## Acidic leucine-rich nuclear phosphoprotein 32 family member D (ANP32D), Homo sapiens

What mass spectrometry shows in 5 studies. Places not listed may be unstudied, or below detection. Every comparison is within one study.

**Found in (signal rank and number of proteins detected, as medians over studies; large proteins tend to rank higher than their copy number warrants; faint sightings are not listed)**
- medulloblastoma; no. 1100 of 7200 (1 study)
- ventricular zone; no. 1200 of 2600 (1 study)
- cortical plate; no. 1200 of 2600 (1 study)
- neuroepithelial stem cells; no. 1700 of 3200 (1 study)
- differentiated neurons; no. 1800 of 3200 (1 study)

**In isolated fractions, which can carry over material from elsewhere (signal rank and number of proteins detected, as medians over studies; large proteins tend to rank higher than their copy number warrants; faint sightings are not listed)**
- HEK293T cells, microsomes; no. 610 of 6400 (1 study)

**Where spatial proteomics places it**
- nucleus; NCI-H1975 cells, NCI-H2009 cells

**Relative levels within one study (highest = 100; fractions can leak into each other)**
- fractions of HEK293T cells: whole 100, microsomes 58, REEP5-positive ER membrane vesicles 43
- fractions of HEK293T cells: whole 100, microsomes 60, SEC61b-positive ER membrane vesicles 39

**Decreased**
- human neocortex-derived neuroepithelial stem cell cultures; 120 days of differentiation vs undifferentiated stem cells: 17x (n=2)
- human MDA-MB-231 breast cancer cells; palbociclib (7 days) vs DMSO, in serum-containing medium: 1.5x (n=2)

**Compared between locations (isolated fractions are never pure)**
- human HEK293T cells expressing cleavable epitope-tagged REEP5; microsomes vs cell lysate: 1.8x lower (n=3)
- human HEK293T cells expressing cleavable epitope-tagged SEC61b; microsomes vs cell lysate: 1.6x lower (n=3)